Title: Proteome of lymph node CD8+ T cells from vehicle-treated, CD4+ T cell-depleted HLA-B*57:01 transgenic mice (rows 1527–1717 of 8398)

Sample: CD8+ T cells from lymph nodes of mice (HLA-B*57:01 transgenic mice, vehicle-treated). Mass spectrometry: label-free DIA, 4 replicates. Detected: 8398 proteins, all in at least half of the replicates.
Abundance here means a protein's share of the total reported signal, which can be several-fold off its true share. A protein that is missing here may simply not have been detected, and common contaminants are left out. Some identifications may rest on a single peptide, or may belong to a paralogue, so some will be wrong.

1527. Gstt2, Glutathione S-transferase theta-2 [Q61133] [49 ppm]
1528. Snrpd1, Small nuclear ribonucleoprotein Sm D1 [P62315] [49 ppm]
1529. Arhgef2, Rho guanine nucleotide exchange factor 2 [Q60875] [49 ppm]
1530. Gvin1, Interferon-induced very large GTPase 1 [Q80SU7] [49 ppm]
1531. Sec62, Translocation protein SEC62 [Q8BU14] [49 ppm]
1532. Prkcq, Protein kinase C theta type [Q02111] [49 ppm]
1533. Akap8, A-kinase anchor protein 8 [Q9DBR0] [49 ppm]
1534. Thop1, Thimet oligopeptidase [Q8C1A5] [49 ppm]
1535. Imp3, U3 small nucleolar ribonucleoprotein protein IMP3 [Q921Y2] [49 ppm]
1536. Acy1, Aminoacylase-1 [Q99JW2] [49 ppm]
1537. Ubl5, Ubiquitin-like protein 5 [Q9EPV8] [49 ppm]
1538. Toe1, Target of EGR1 protein 1 [Q9D2E2] [49 ppm]
1539. Ttc1, Tetratricopeptide repeat protein 1 [Q91Z38] [49 ppm]
1540. Fam98b, Protein FAM98B [Q80VD1] [49 ppm]
1541. Apobec3, DNA dC->dU-editing enzyme APOBEC-3 [Q99J72] [49 ppm]
1542. Slc28a2, Sodium/nucleoside cotransporter 2 [O88627] [49 ppm]
1543. Rpp30, Ribonuclease P protein subunit p30 [O88796] [49 ppm]
1544. Prpf31, U4/U6 small nuclear ribonucleoprotein Prp31 [Q8CCF0] [49 ppm]
1545. Cbl, E3 ubiquitin-protein ligase CBL [P22682] [49 ppm]
1546. Agpat3, 1-acyl-sn-glycerol-3-phosphate acyltransferase gamma [Q9D517] [49 ppm]
1547. Ppp2r5a, Serine/threonine-protein phosphatase 2A 56 kDa regulatory subunit alpha isoform [Q6PD03] [49 ppm]
1548. Hspa14, Heat shock 70 kDa protein 14 [Q99M31] [48 ppm]
1549. Mtif3, Translation initiation factor IF-3, mitochondrial [Q9CZD5] [48 ppm]
1550. Dnajb11, DnaJ homolog subfamily B member 11 [Q99KV1] [48 ppm]
1551. Cdk2ap1/Cdk2ap2, Cyclin-dependent kinase 2-associated protein 1 [O35207] [48 ppm]
1552. Recql, ATP-dependent DNA helicase Q1 [Q9Z129] [48 ppm]
1553. Usp5, Ubiquitin carboxyl-terminal hydrolase 5 [P56399] [48 ppm]
1554. Wdr46, WD repeat-containing protein 46 [Q9Z0H1] [48 ppm]
1555. Map2k1, Dual specificity mitogen-activated protein kinase kinase 1 [P31938] [48 ppm]
1556. Dctn2, Dynactin subunit 2 [Q99KJ8] [48 ppm]
1557. Acp1, Low molecular weight phosphotyrosine protein phosphatase [Q9D358] [48 ppm]
1558. Rap2b, Ras-related protein Rap-2b [P61226] [48 ppm]
1559. Tapbpl, Tapasin-related protein [Q8VD31] [48 ppm]
1560. Stx8, Syntaxin-8 [O88983] [48 ppm]
1561. Grpel1, GrpE protein homolog 1, mitochondrial [Q99LP6] [48 ppm]
1562. Akr7a2, Aflatoxin B1 aldehyde reductase member 2 [Q8CG76] [48 ppm]
1563. Dock11, Dedicator of cytokinesis protein 11 [A2AF47] [48 ppm]
1564. Ifi203, Interferon-activable protein 203 [O35368] [48 ppm]
1565. Rbm27, RNA-binding protein 27 [Q5SFM8] [48 ppm]
1566. Prkacb, cAMP-dependent protein kinase catalytic subunit beta [P68181] [48 ppm]
1567. Get3, ATPase GET3 [O54984] [48 ppm]
1568. Nol10, Nucleolar protein 10 [Q5RJG1] [48 ppm]
1569. Aldh6a1, Methylmalonate-semialdehyde/malonate-semialdehyde dehydrogenase [acylating], mitochondrial [Q9EQ20] [48 ppm]
1570. Rab14, Ras-related protein Rab-14 [Q91V41] [48 ppm]
1571. Pdlim2, PDZ and LIM domain protein 2 [Q8R1G6] [48 ppm]
1572. Mrps5, Small ribosomal subunit protein uS5m [Q99N87] [48 ppm]
1573. Tmem14c, Transmembrane protein 14C [Q9CQN6] [48 ppm]
1574. Rbm4b, RNA-binding protein 4B [Q8VE92] [48 ppm]
1575. Acot9, Acyl-coenzyme A thioesterase 9, mitochondrial [Q9R0X4] [48 ppm]
1576. Mbd2, Methyl-CpG-binding domain protein 2 [Q9Z2E1] [48 ppm]
1577. H2-K1, H-2 class I histocompatibility antigen, K-B alpha chain [P01901] [48 ppm]
1578. Lpxn, Leupaxin [Q99N69] [48 ppm]
1579. Ap2a1, AP-2 complex subunit alpha-1 [P17426] [48 ppm]
1580. Stk38, Serine/threonine-protein kinase 38 [Q91VJ4] [48 ppm]
1581. Uba7, Ubiquitin-like modifier-activating enzyme 7 [Q9DBK7] [48 ppm]
1582. Rnpep, Aminopeptidase B [Q8VCT3] [47 ppm]
1583. Cdkn2aip, CDKN2A-interacting protein [Q8BI72] [47 ppm]
1584. Oard1, ADP-ribose glycohydrolase OARD1 [Q8R5F3] [47 ppm]
1585. Pcf11, Pre-mRNA cleavage complex 2 protein Pcf11 [G3X9Z4] [47 ppm]
1586. Camk2d, Calcium/calmodulin-dependent protein kinase type II subunit delta [Q6PHZ2] [47 ppm]
1587. Mydgf, Myeloid-derived growth factor [Q9CPT4] [47 ppm]
1588. Vta1, Vacuolar protein sorting-associated protein VTA1 homolog [Q9CR26] [47 ppm]
1589. Cwc22, Pre-mRNA-splicing factor CWC22 homolog [Q8C5N3] [47 ppm]
1590. Eif4g2, Eukaryotic translation initiation factor 4 gamma 2 [Q62448] [47 ppm]
1591. Acap1, Arf-GAP with coiled-coil, ANK repeat and PH domain-containing protein 1 [Q8K2H4] [47 ppm]
1592. Pgam5, Serine/threonine-protein phosphatase PGAM5, mitochondrial [Q8BX10] [47 ppm]
1593. Ring1, E3 ubiquitin-protein ligase RING1 [O35730] [47 ppm]
1594. Slc35c1, GDP-fucose transporter 1 [Q8BLX4] [47 ppm]
1595. Mrps34, Small ribosomal subunit protein mS34 [Q9JIK9] [47 ppm]
1596. Ppie, Peptidyl-prolyl cis-trans isomerase E [Q9QZH3] [47 ppm]
1597. Ddx54, ATP-dependent RNA helicase DDX54 [Q8K4L0] [47 ppm]
1598. Pcif1, mRNA (2'-O-methyladenosine-N(6)-)-methyltransferase [P59114] [47 ppm]
1599. Ist1, IST1 homolog [Q9CX00] [47 ppm]
1600. Mrpl24, Large ribosomal subunit protein uL24m [Q9CQ06] [47 ppm]
1601. Cpsf7, Cleavage and polyadenylation specificity factor subunit 7 [Q8BTV2] [47 ppm]
1602. Sp1, Transcription factor Sp1 [O89090] [47 ppm]
1603. Glb1, Beta-galactosidase [P23780] [47 ppm]
1604. Atg3, Ubiquitin-like-conjugating enzyme ATG3 [Q9CPX6] [47 ppm]
1605. Pfdn6, Prefoldin subunit 6 [Q03958] [47 ppm]
1606. Nop2, 28S rRNA (cytosine-C(5))-methyltransferase [Q922K7] [47 ppm]
1607. Cops2, COP9 signalosome complex subunit 2 [P61202] [47 ppm]
1608. Ppm1b, Protein phosphatase 1B [P36993] [47 ppm]
1609. Limd1, LIM domain-containing protein 1 [Q9QXD8] [47 ppm]
1610. QNG1, Queuosine 5'-phosphate N-glycosylase/hydrolase [G3X8U3] [47 ppm]
1611. Dynll1, Dynein light chain 1, cytoplasmic [P63168] [47 ppm]
1612. Acsl5, Long-chain-fatty-acid--CoA ligase 5 [Q8JZR0] [46 ppm]
1613. Blmh, Bleomycin hydrolase [Q8R016] [46 ppm]
1614. Clec2d, C-type lectin domain family 2 member D [Q91V08] [46 ppm]
1615. Sec23ip, SEC23-interacting protein [Q6NZC7] [46 ppm]
1616. Seh1l, Nucleoporin SEH1 [Q8R2U0] [46 ppm]
1617. Surf1, Surfeit locus protein 1 [P09925] [46 ppm]
1618. Kpna4, Importin subunit alpha-3 [O35343] [46 ppm]
1619. Iap, IgE-binding protein [P03975] [46 ppm]
1620. Isoc2a, Isochorismatase domain-containing protein 2A [P85094] [46 ppm]
1621. Atad3a, ATPase family AAA domain-containing protein 3A [Q925I1] [46 ppm]
1622. Ap1g2, AP-1 complex subunit gamma-like 2 [O88512] [46 ppm]
1623. Eed, Polycomb protein EED [Q921E6] [46 ppm]
1624. Ywhag, 14-3-3 protein gamma [P61982] [46 ppm]
1625. Wdr33, pre-mRNA 3' end processing protein WDR33 [Q8K4P0] [46 ppm]
1626. Rrp1, Ribosomal RNA processing protein 1 homolog A [P56183] [46 ppm]
1627. Csrp1, Cysteine and glycine-rich protein 1 [P97315] [46 ppm]
1628. Nol11, Nucleolar protein 11 [Q8BJW5] [46 ppm]
1629. Casd1, N-acetylneuraminate (7)9-O-acetyltransferase [Q7TN73] [46 ppm]
1630. Ncbp3, Nuclear cap-binding protein subunit 3 [Q8BZR9] [46 ppm]
1631. Sell, L-selectin [P18337] [46 ppm]
1632. Pmpca, Mitochondrial-processing peptidase subunit alpha [Q9DC61] [46 ppm]
1633. Metap1, Methionine aminopeptidase 1 [Q8BP48] [46 ppm]
1634. Pdxdc1, Pyridoxal-dependent decarboxylase domain-containing protein 1 [Q99K01] [45 ppm]
1635. Nup35, Nucleoporin NUP35 [Q8R4R6] [45 ppm]
1636. Def6, Differentially expressed in FDCP 6 [Q8C2K1] [45 ppm]
1637. Ly9, T-lymphocyte surface antigen Ly-9 [Q01965] [45 ppm]
1638. Cr1l, Complement component receptor 1-like protein [Q64735] [45 ppm]
1639. Vps26b, Vacuolar protein sorting-associated protein 26B [Q8C0E2] [45 ppm]
1640. Itpr2, Inositol 1,4,5-trisphosphate-gated calcium channel ITPR2 [Q9Z329] [45 ppm]
1641. Atp2a3, Sarcoplasmic/endoplasmic reticulum calcium ATPase 3 [Q64518] [45 ppm]
1642. Smc3, Structural maintenance of chromosomes protein 3 [Q9CW03] [45 ppm]
1643. Dpm3, Dolichol-phosphate mannosyltransferase subunit 3 [Q9D1Q4] [45 ppm]
1644. Noc2l, Nucleolar complex protein 2 homolog [Q9WV70] [45 ppm]
1645. Gnl3l, Guanine nucleotide-binding protein-like 3-like protein [Q6PGG6] [45 ppm]
1646. Nae1, NEDD8-activating enzyme E1 regulatory subunit [Q8VBW6] [45 ppm]
1647. Erp44, Endoplasmic reticulum resident protein 44 [Q9D1Q6] [45 ppm]
1648. F11r, Junctional adhesion molecule A [O88792] [45 ppm]
1649. Snx2, Sorting nexin-2 [Q9CWK8] [45 ppm]
1650. Hdac2, Histone deacetylase 2 [P70288] [45 ppm]
1651. Gga1, ADP-ribosylation factor-binding protein GGA1 [Q8R0H9] [45 ppm]
1652. Man1a1, Mannosyl-oligosaccharide 1,2-alpha-mannosidase IA [P45700] [45 ppm]
1653. Isca2, Iron-sulfur cluster assembly 2 homolog, mitochondrial [Q9DCB8] [45 ppm]
1654. Snrpc, U1 small nuclear ribonucleoprotein C [Q62241] [45 ppm]
1655. Foxp1, Forkhead box protein P1 [P58462] [45 ppm]
1656. Ndufab1, Acyl carrier protein, mitochondrial [Q9CR21] [45 ppm]
1657. Pum3, Pumilio homolog 3 [Q8BKS9] [45 ppm]
1658. Rtf1, RNA polymerase-associated protein RTF1 homolog [A2AQ19] [45 ppm]
1659. Cops3, COP9 signalosome complex subunit 3 [O88543] [45 ppm]
1660. Trappc3, Trafficking protein particle complex subunit 3 [O55013] [45 ppm]
1661. Nup214, Nuclear pore complex protein Nup214 [Q80U93] [45 ppm]
1662. Rps15, Small ribosomal subunit protein uS19 [P62843] [45 ppm]
1663. Bckdhb, 2-oxoisovalerate dehydrogenase subunit beta, mitochondrial [Q6P3A8] [45 ppm]
1664. Purb, Transcriptional regulator protein Pur-beta [O35295] [45 ppm]
1665. Ptpn7, Tyrosine-protein phosphatase non-receptor type 7 [Q8BUM3] [45 ppm]
1666. Nfu1, NFU1 iron-sulfur cluster scaffold homolog, mitochondrial [Q9QZ23] [45 ppm]
1667. Ide, Insulin-degrading enzyme [Q9JHR7] [45 ppm]
1668. Dffb, DNA fragmentation factor subunit beta [O54788] [45 ppm]
1669. Xrn1, 5'-3' exoribonuclease 1 [P97789] [45 ppm]
1670. Foxk1, Forkhead box protein K1 [P42128] [44 ppm]
1671. Dnm1l, Dynamin-1-like protein [Q8K1M6] [44 ppm]
1672. Ikbkg, NF-kappa-B essential modulator [O88522] [44 ppm]
1673. Wbp11, WW domain-binding protein 11 [Q923D5] [44 ppm]
1674. Ctsw, Cathepsin W [P56203] [44 ppm]
1675. Bod1l, Biorientation of chromosomes in cell division protein 1-like 1 [E9Q6J5] [44 ppm]
1676. Rrp1b, Ribosomal RNA processing protein 1 homolog B [Q91YK2] [44 ppm]
1677. Psme3, Proteasome activator complex subunit 3 [P61290] [44 ppm]
1678. Pold1, DNA polymerase delta catalytic subunit [P52431] [44 ppm]
1679. Pik3r1, Phosphatidylinositol 3-kinase regulatory subunit alpha [P26450] [44 ppm]
1680. Ndufs8, NADH dehydrogenase [ubiquinone] iron-sulfur protein 8, mitochondrial [Q8K3J1] [44 ppm]
1681. Nat10, RNA cytidine acetyltransferase [Q8K224] [44 ppm]
1682. Rad21, Double-strand-break repair protein rad21 homolog [Q61550] [44 ppm]
1683. Fli1, Friend leukemia integration 1 transcription factor [P26323] [44 ppm]
1684. Akap9, A-kinase anchor protein 9 [Q70FJ1] [44 ppm]
1685. Htatsf1, 17S U2 SnRNP complex component HTATSF1 [Q8BGC0] [44 ppm]
1686. Ppil4, Peptidyl-prolyl cis-trans isomerase-like 4 [Q9CXG3] [44 ppm]
1687. Drg1, Developmentally-regulated GTP-binding protein 1 [P32233] [44 ppm]
1688. Snx5, Sorting nexin-5 [Q9D8U8] [44 ppm]
1689. Rps23, Small ribosomal subunit protein uS12 [P62267] [44 ppm]
1690. Virma, Protein virilizer homolog [A2AIV2] [44 ppm]
1691. Ampd2, AMP deaminase 2 [Q9DBT5] [44 ppm]
1692. Ccdc25, Coiled-coil domain-containing protein 25 [Q78PG9] [44 ppm]
1693. Mrpl58, Large ribosomal subunit protein mL62 [Q8R035] [44 ppm]
1694. Bud31, Protein BUD31 homolog [Q6PGH1] [44 ppm]
1695. Ptrh2, Peptidyl-tRNA hydrolase 2, mitochondrial [Q8R2Y8] [44 ppm]
1696. Hdhd5, Haloacid dehalogenase-like hydrolase domain-containing 5 [Q91WM2] [43 ppm]
1697. Gtf3c4, General transcription factor 3C polypeptide 4 [Q8BMQ2] [43 ppm]
1698. Sin3a, Paired amphipathic helix protein Sin3a [Q60520] [43 ppm]
1699. Cltb, Clathrin light chain B [Q6IRU5] [43 ppm]
1700. H3-5/H3-3a, Histone H3.3C [P02301] [43 ppm]
1701. Vsir, V-type immunoglobulin domain-containing suppressor of T-cell activation [Q9D659] [43 ppm]
1702. Wnk1, Serine/threonine-protein kinase WNK1 [P83741] [43 ppm]
1703. Tomm34, Mitochondrial import receptor subunit TOM34 [Q9CYG7] [43 ppm]
1704. Irf4, Interferon regulatory factor 4 [Q64287] [43 ppm]
1705. Myo9b, Unconventional myosin-IXb [Q9QY06] [43 ppm]
1706. Ahctf1, Protein ELYS [Q8CJF7] [43 ppm]
1707. Lancl1, Glutathione S-transferase LANCL1 [O89112] [43 ppm]
1708. Satb1, DNA-binding protein SATB1 [Q60611] [43 ppm]
1709. Cisd1, CDGSH iron-sulfur domain-containing protein 1 [Q91WS0] [43 ppm]
1710. Srp68, Signal recognition particle subunit SRP68 [Q8BMA6] [43 ppm]
1711. Ptgr2, Prostaglandin reductase 2 [Q8VDQ1] [43 ppm]
1712. Slc25a13, Electrogenic aspartate/glutamate antiporter SLC25A13, mitochondrial [Q9QXX4] [43 ppm]
1713. Uqcrh, Cytochrome b-c1 complex subunit 6, mitochondrial [P99028] [43 ppm]
1714. Ndufb5, NADH dehydrogenase [ubiquinone] 1 beta subcomplex subunit 5, mitochondrial [Q9CQH3] [43 ppm]
1715. Mettl1, tRNA (guanine-N(7)-)-methyltransferase [Q9Z120] [43 ppm]
1716. Tsg101, Tumor susceptibility gene 101 protein [Q61187] [43 ppm]
1717. Ogt, UDP-N-acetylglucosamine--peptide N-acetylglucosaminyltransferase 110 kDa subunit [Q8CGY8] [43 ppm]